**Rattus norvegicus Mbp Myelin basic protein**

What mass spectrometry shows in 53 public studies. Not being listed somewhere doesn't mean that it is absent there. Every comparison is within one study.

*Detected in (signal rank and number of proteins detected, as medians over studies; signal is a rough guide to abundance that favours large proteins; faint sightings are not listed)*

- spinal dorsal horn | no. 1 of 1700 (1 study)
- cerebellar white matter | no. 2 of 4900 (1 study)
- trigeminal ganglion | no. 2 of 4800 (1 study)
- spinal cord | no. 2 of 5500 (4 studies, 2 to 7)
- nucleus accumbens | no. 4 of 5900 (2 studies, 2 to 5)
- hippocampus | no. 4 of 4000 (11 studies, middle half 4 to 26)
- neocortex | no. 4 of 3300 (1 study)
- brain | no. 6 of 3000 (8 studies, middle half 2 to 10)
- medial prefrontal cortex | no. 12 of 4500 (1 study)
- cerebellum molecular layer | no. 13 of 5100 (1 study)
- cerebral cortex | no. 14 of 3900 (1 study)
- lateral septum | no. 16 of 3800 (1 study)
- cochlea | no. 14 of 2000 (1 study)
- frontal cortex | no. 25 of 5800 (2 studies, 3 to 47)
- medial amygdala | no. 36 of 4500 (1 study)
- ependymal cells | no. 31 of 1100 (1 study)
- visual cortex | no. 180 of 1900 (1 study)
- cerebrospinal fluid | no. 180 of 480 (1 study)
- plantaris muscle | no. 490 of 1100 (1 study)
- oligodendrocyte precursor cells | no. 970 of 3400 (1 study)
- heart left ventricle | no. 2300 of 3400 (1 study)
- INS-1 cells | no. 2900 of 4600 (1 study)
- neurointermediate lobe of pituitary | no. 4700 of 7400 (2 studies, 4300 to 5100)

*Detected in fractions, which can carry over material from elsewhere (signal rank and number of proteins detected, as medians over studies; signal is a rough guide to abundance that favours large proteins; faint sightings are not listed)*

- hippocampus, synaptosomes | no. 16 of 2100 (1 study)
- striatum, membranes | no. 17 of 2400 (1 study)
- hippocampus, synaptoneurosomes | no. 48 of 3800 (1 study)
- frontal cortex, synaptosomes | no. 81 of 6700 (1 study)
- brain, synaptic vesicles | no. 70 of 2300 (2 studies, 63 to 77)
- forebrain, postsynaptic density lattice | no. 37 of 360 (1 study)
- prefrontal cortex, synaptosomes | no. 190 of 1800 (1 study)
- prefrontal cortex, non-synaptic mitochondria | no. 180 of 960 (1 study)
- prefrontal cortex, synaptosol | no. 210 of 850 (1 study)
- forebrain, nucleus | no. 240 of 850 (1 study)

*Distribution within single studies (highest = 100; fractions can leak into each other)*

- brain 100, skeletal muscle 1, spleen 1, testis 1, down to heart 1

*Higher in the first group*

- ZSF1 obese HFpEF vs WKY control [liver of rats]: 1.7x (n=5)
- 6 days of differentiation vs undifferentiated [primary oligodendrocyte precursor cells from neonatal rat cortex, differentiated in culture]: 2x (n=2)

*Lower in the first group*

- hypoxia-ischemia with placebo vs sham surgery [right brain hemisphere of postnatal day 7 Wistar rat pups]: 4.8x (n=12)
- NHE6 knockout vs wild type [hippocampus of 8.5-month-old male rats]: 3.7x (n=7)

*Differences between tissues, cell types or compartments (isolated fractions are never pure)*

- brain vs liver [Rattus norvegicus]: 96x higher (n=3)
- defect callus with scaffold vs contralateral bone, diabetic rats, 21 days [femoral bone tissue of rats]: 3.3x higher (n=4)
- liver vs brain [Rattus norvegicus]: 740x lower (n=8, technical repeats)
- skeletal muscle vs heart [Rattus norvegicus]: 13x higher (n=8, technical repeats)